ACK1 Activator of C kinase protein 1, Saccharomyces cerevisiae

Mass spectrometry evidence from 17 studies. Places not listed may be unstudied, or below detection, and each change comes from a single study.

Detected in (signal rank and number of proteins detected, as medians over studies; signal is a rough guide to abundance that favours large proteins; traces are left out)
- cultured cells | #2500 of 4000 (14 studies, middle half 1800 to 2700)

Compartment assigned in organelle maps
- cytosol | yeast cells
- nucleus | yeast cells

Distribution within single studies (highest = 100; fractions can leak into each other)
- fractions of cultured cells: carbonate-washed membranes 100, crude membranes 97, ER membranes, Rtn1 immunoisolation 87, whole 57

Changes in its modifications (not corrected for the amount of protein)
- S146 phosphorylation (Q07622): Saccharomyces cerevisiae wild-type cells grown in synthetic dextrose complete medium | nitrogen starvation vs exponential growth, wild type | 1.6× lower (n=6)